Title: LPE 0:0_20:4

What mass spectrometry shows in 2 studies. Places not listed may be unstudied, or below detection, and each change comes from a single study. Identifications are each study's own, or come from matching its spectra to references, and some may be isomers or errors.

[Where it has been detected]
blood plasma (Homo sapiens)	2 studies
blood serum (Homo sapiens)	1 study

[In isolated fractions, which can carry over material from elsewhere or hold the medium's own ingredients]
platelets, platelet releasate (Homo sapiens)	1 study